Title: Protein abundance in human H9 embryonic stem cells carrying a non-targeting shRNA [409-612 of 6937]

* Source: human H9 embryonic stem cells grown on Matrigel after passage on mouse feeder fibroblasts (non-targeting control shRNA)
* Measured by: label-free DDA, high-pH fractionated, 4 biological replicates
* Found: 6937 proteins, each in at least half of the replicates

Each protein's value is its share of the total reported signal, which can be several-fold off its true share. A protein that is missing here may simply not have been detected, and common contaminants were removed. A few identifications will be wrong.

symbol,name,amount (%)
RPL4,Large ribosomal subunit protein uL4,0.052
CYP2S1,Cytochrome P450 2S1,0.052
Myl6,Myosin light polypeptide 6,0.052
EBNA1BP2,Probable rRNA-processing protein EBP2,0.052
NOP2,28S rRNA (cytosine(4447)-C(5))-methyltransferase,0.052
NUP153,Nuclear pore complex protein Nup153,0.051
HK1,Hexokinase-1,0.051
PABPC4,Polyadenylate-binding protein 4,0.051
Rps17,Small ribosomal subunit protein eS17,0.051
NAMPT,Nicotinamide phosphoribosyltransferase,0.051
CCAR1,Cell division cycle and apoptosis regulator protein 1,0.051
Pcbp2,Poly(rC)-binding protein 2,0.051
PRRC2C,Protein PRRC2C,0.051
AK4,"Adenylate kinase 4, mitochondrial",0.051
PEBP1,Phosphatidylethanolamine-binding protein 1,0.051
SEPHS1,"Selenide, water dikinase 1",0.051
Rpl27,Large ribosomal subunit protein eL27,0.05
RPS26/RPS26P11,Small ribosomal subunit protein eS26,0.05
QPRT,Nicotinate-nucleotide pyrophosphorylase [carboxylating],0.05
MYO1B,Unconventional myosin-Ib,0.05
LSS,Lanosterol synthase,0.05
Tra2b,Transformer-2 protein homolog beta,0.05
PSMA3,Proteasome subunit alpha type-3,0.05
Rps15,Small ribosomal subunit protein uS19,0.05
HNRNPC,Heterogeneous nuclear ribonucleoproteins C1/C2,0.05
USP7,Ubiquitin carboxyl-terminal hydrolase 7,0.05
DDX6,Probable ATP-dependent RNA helicase DDX6,0.05
Polr2b,DNA-directed RNA polymerase II subunit RPB2,0.049
UBA2,SUMO-activating enzyme subunit 2,0.049
DHX30,ATP-dependent RNA helicase DHX30,0.049
Rps28,Small ribosomal subunit protein eS28,0.049
MTHFD1L,"Monofunctional C1-tetrahydrofolate synthase, mitochondrial",0.049
Abce1,ATP-binding cassette sub-family E member 1,0.049
KHDRBS1,"KH domain-containing, RNA-binding, signal transduction-associated protein 1",0.049
SUB1,Activated RNA polymerase II transcriptional coactivator p15,0.049
Snu13,NHP2-like protein 1,0.049
ZNF638,Zinc finger protein 638,0.049
PSMB4,Proteasome subunit beta type-4,0.049
CNOT1,CCR4-NOT transcription complex subunit 1,0.049
NUP107,Nuclear pore complex protein Nup107,0.048
Polr2a,DNA-directed RNA polymerase II subunit RPB1,0.048
ARPC2,Actin-related protein 2/3 complex subunit 2,0.048
WDR1,WD repeat-containing protein 1,0.048
Psmc6,26S proteasome regulatory subunit 10B,0.048
LARP1,La-related protein 1,0.048
PDS5B,Sister chromatid cohesion protein PDS5 homolog B,0.048
H1-0,Histone H1.0,0.048
MAP1B,Microtubule-associated protein 1B,0.047
KTN1,Kinectin,0.047
TP53BP1,TP53-binding protein 1,0.047
SAR1A,Small COPII coat GTPase SAR1A,0.047
HK2,Hexokinase-2,0.047
PTBP2,Polypyrimidine tract-binding protein 2,0.047
U2AF1,Splicing factor U2AF 35 kDa subunit,0.047
Bub3,Mitotic checkpoint protein BUB3,0.047
SUGT1,Protein SGT1 homolog,0.047
RBMX,"RNA-binding motif protein, X chromosome",0.047
NARS1,"Asparagine--tRNA ligase, cytoplasmic",0.047
KDM1A,Lysine-specific histone demethylase 1A,0.047
RPLP2,Large ribosomal subunit protein P2,0.047
GLDC,"Glycine dehydrogenase (decarboxylating), mitochondrial",0.046
ARID1A,AT-rich interactive domain-containing protein 1A,0.046
C1QBP,"Complement component 1 Q subcomponent-binding protein, mitochondrial",0.046
Bzw1,eIF5-mimic protein 2,0.046
TCP1,T-complex protein 1 subunit alpha,0.046
TRMT112,Multifunctional methyltransferase subunit TRM112-like protein,0.046
EIF3A,Eukaryotic translation initiation factor 3 subunit A,0.046
GATAD2A,Transcriptional repressor p66-alpha,0.046
RRP12,RRP12-like protein,0.046
APEH,Acylamino-acid-releasing enzyme,0.046
POR,NADPH--cytochrome P450 reductase,0.046
DDX23,Probable ATP-dependent RNA helicase DDX23,0.046
USP14,Ubiquitin carboxyl-terminal hydrolase 14,0.046
BCLAF1,Bcl-2-associated transcription factor 1,0.045
PSAT1,Phosphoserine aminotransferase,0.045
PDS5A,Sister chromatid cohesion protein PDS5 homolog A,0.045
COX5B,"Cytochrome c oxidase subunit 5B, mitochondrial",0.045
RBM39,RNA-binding protein 39,0.045
SLIRP,"SRA stem-loop-interacting RNA-binding protein, mitochondrial",0.045
SYMPK,Symplekin,0.044
GOLGB1,Golgin subfamily B member 1,0.044
RTN4,Reticulon-4,0.044
PPA1,Inorganic pyrophosphatase,0.044
PSMA2,Proteasome subunit alpha type-2,0.044
RPL28,Large ribosomal subunit protein eL28,0.044
HDAC2,Histone deacetylase 2,0.044
PLD3,5'-3' exonuclease PLD3,0.044
TBL3,Transducin beta-like protein 3,0.044
BCAT1,"Branched-chain-amino-acid aminotransferase, cytosolic",0.044
AHCTF1,Protein ELYS,0.044
EIF3B,Eukaryotic translation initiation factor 3 subunit B,0.044
DRG1,Developmentally-regulated GTP-binding protein 1,0.044
FABP5,Fatty acid-binding protein 5,0.044
RPS2,Small ribosomal subunit protein uS5,0.044
TPX2,Targeting protein for Xklp2,0.044
PAFAH1B3,Platelet-activating factor acetylhydrolase IB subunit alpha1,0.043
PRPS1,Ribose-phosphate pyrophosphokinase 1,0.043
AHCY,Adenosylhomocysteinase,0.043
PNPT1,"Polyribonucleotide nucleotidyltransferase 1, mitochondrial",0.043
HADH,"Hydroxyacyl-coenzyme A dehydrogenase, mitochondrial",0.043
AFDN,Afadin,0.043
XPO5,Exportin-5,0.043
CD9,CD9 antigen,0.043
DDX42,ATP-dependent RNA helicase DDX42,0.043
PSMA6,Proteasome subunit alpha type-6,0.042
GLO1,Lactoylglutathione lyase,0.042
UBAP2L,Ubiquitin-associated protein 2-like,0.042
GNL3,Guanine nucleotide-binding protein-like 3,0.042
BASP1,Brain acid soluble protein 1,0.042
PFAS,Phosphoribosylformylglycinamidine synthase,0.042
RPL13A,Large ribosomal subunit protein uL13,0.042
CPSF1,Cleavage and polyadenylation specificity factor subunit 1,0.042
MDC1,Mediator of DNA damage checkpoint protein 1,0.042
AP2A1,AP-2 complex subunit alpha-1,0.042
PSMD8,26S proteasome non-ATPase regulatory subunit 8,0.042
CPSF6,Cleavage and polyadenylation specificity factor subunit 6,0.042
NAP1L1,Nucleosome assembly protein 1-like 1,0.042
AHNAK,Neuroblast differentiation-associated protein AHNAK,0.042
ACLY,ATP-citrate synthase,0.042
SLC2A1,"Solute carrier family 2, facilitated glucose transporter member 1",0.042
FEN1,Flap endonuclease 1,0.042
SEPTIN9,Septin-9,0.041
UBTF,Nucleolar transcription factor 1,0.041
COPB2,Coatomer subunit beta',0.041
EIF2S2,Eukaryotic translation initiation factor 2 subunit 2,0.041
VAT1,Synaptic vesicle membrane protein VAT-1 homolog,0.041
CKAP4,Cytoskeleton-associated protein 4,0.041
RRS1,Ribosome biogenesis regulatory protein homolog,0.041
DHCR7,7-dehydrocholesterol reductase,0.041
TRMT10C,tRNA methyltransferase 10 homolog C,0.041
RRP1B,Ribosomal RNA processing protein 1 homolog B,0.041
USP39,Ubiquitin carboxyl-terminal hydrolase 39,0.041
SMARCE1,SWI/SNF-related matrix-associated actin-dependent regulator of chromatin subfamily E member 1,0.041
ARF4,ADP-ribosylation factor 4,0.041
Rab14,Ras-related protein Rab-14,0.041
OPA1,"Dynamin-like GTPase OPA1, mitochondrial",0.04
CRMP1,Dihydropyrimidinase-related protein 1,0.04
GFPT1,Glutamine--fructose-6-phosphate aminotransferase [isomerizing] 1,0.04
RPS5,Small ribosomal subunit protein uS7,0.04
PNP,Purine nucleoside phosphorylase,0.04
HSPA5,Endoplasmic reticulum chaperone BiP,0.04
SNW1,SNW domain-containing protein 1,0.04
Rpl32,Large ribosomal subunit protein eL32,0.04
TMOD3,Tropomodulin-3,0.04
TALDO1,Transaldolase,0.04
OCIAD1,OCIA domain-containing protein 1,0.04
TMX1,Thioredoxin-related transmembrane protein 1,0.04
PLCB3,"1-phosphatidylinositol 4,5-bisphosphate phosphodiesterase beta-3",0.04
Stt3a,Dolichyl-diphosphooligosaccharide--protein glycosyltransferase subunit STT3A,0.04
LIG3,DNA ligase 3,0.04
ADH5,Alcohol dehydrogenase class-3,0.04
DNM1L,Dynamin-1-like protein,0.04
UTP14A,U3 small nucleolar RNA-associated protein 14 homolog A,0.04
JPT1,Jupiter microtubule associated homolog 1,0.04
DLST,"Dihydrolipoyllysine-residue succinyltransferase component of 2-oxoglutarate dehydrogenase complex, mitochondrial",0.039
APRT,Adenine phosphoribosyltransferase,0.039
PGAP1,GPI inositol-deacylase,0.039
ERLIN2,Erlin-2,0.039
DHCR24,Delta(24)-sterol reductase,0.039
RRM1,Ribonucleoside-diphosphate reductase large subunit,0.039
PSMB1,Proteasome subunit beta type-1,0.039
NUDT21,Cleavage and polyadenylation specificity factor subunit 5,0.039
NDUFS1,"NADH-ubiquinone oxidoreductase 75 kDa subunit, mitochondrial",0.039
PRMT5,Protein arginine N-methyltransferase 5,0.039
GLG1,Golgi apparatus protein 1,0.039
FUBP3,Far upstream element-binding protein 3,0.039
RPL18A,Large ribosomal subunit protein eL20,0.039
SUGP2,SURP and G-patch domain-containing protein 2,0.039
ATP5PO,"ATP synthase peripheral stalk subunit OSCP, mitochondrial",0.039
NUP98,Nuclear pore complex protein Nup98-Nup96,0.039
HADHB,"Trifunctional enzyme subunit beta, mitochondrial",0.039
STIP1,Stress-induced-phosphoprotein 1,0.039
FUS,RNA-binding protein FUS,0.039
CYCS,Cytochrome c,0.038
CCT3,T-complex protein 1 subunit gamma,0.038
SNRPA1,U2 small nuclear ribonucleoprotein A',0.038
PALS2,Protein PALS2,0.038
APMAP,Adipocyte plasma membrane-associated protein,0.038
IQGAP2,Ras GTPase-activating-like protein IQGAP2,0.038
DDX39B,Spliceosome RNA helicase DDX39B,0.038
RPA1,Replication protein A 70 kDa DNA-binding subunit,0.038
NAT10,RNA cytidine acetyltransferase,0.038
PDHB,"Pyruvate dehydrogenase E1 component subunit beta, mitochondrial",0.038
OTUB1,Ubiquitin thioesterase OTUB1,0.038
CCDC47,PAT complex subunit CCDC47,0.038
RCN1,Reticulocalbin-1,0.038
NHERF1,Na(+)/H(+) exchange regulatory cofactor NHE-RF1,0.038
Capzb,F-actin-capping protein subunit beta,0.037
UQCRC2,"Cytochrome b-c1 complex subunit 2, mitochondrial",0.037
UMPS,Uridine 5'-monophosphate synthase,0.037
IPO9,Importin-9,0.037
GLRX3,Glutaredoxin-3,0.037
CBX5,Chromobox protein homolog 5,0.037
TNKS1BP1,182 kDa tankyrase-1-binding protein,0.037
ALDH3A2,Aldehyde dehydrogenase family 3 member A2,0.037
Vsnl1,Visinin-like protein 1,0.037
NOL6,Nucleolar protein 6,0.037
EPHX1,Epoxide hydrolase 1,0.037
ITGB1,Integrin beta-1,0.037
SUMO1,Small ubiquitin-related modifier 1,0.037
AP2M1,AP-2 complex subunit mu,0.037
DARS1,"Aspartate--tRNA ligase, cytoplasmic",0.037
TPM4,Tropomyosin alpha-4 chain,0.037
NUP160,Nuclear pore complex protein Nup160,0.037